Tetratricopeptide repeat protein, putative (PF3D7_0312200) in Plasmodium falciparum

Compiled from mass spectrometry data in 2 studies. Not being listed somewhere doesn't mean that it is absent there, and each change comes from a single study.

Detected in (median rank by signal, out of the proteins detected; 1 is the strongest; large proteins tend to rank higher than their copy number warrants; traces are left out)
* stage V gametocytes [rank 1000 of 2300 (1 study)]
* cultured cells [rank 2900 of 4200 (1 study)]

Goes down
* Plasmodium falciparum parasites in cultured human red blood cells, whole cell lysate; GID2 knockout vs wild type: 1.6× (n=5)
* Plasmodium falciparum gametocytes in cultured human red blood cells; GD1 knockout vs wild type, day 3: 1.5× (n=5)
* Plasmodium falciparum gametocytes in cultured human red blood cells; GD1 knockout vs wild type, day 5: 2.4× (n=5)
* Plasmodium falciparum IGP2 gametocytes in cultured human red blood cells; DPL deletion vs wild type, day 6: 1.9× (n=4)
* Plasmodium falciparum IGP2 gametocytes in cultured human red blood cells; DPL deletion vs wild type, day 9: 3.6× (n=4)
* Plasmodium falciparum IGP2 gametocytes in cultured human red blood cells; DPL deletion vs wild type, day 12: 4.2× (n=4)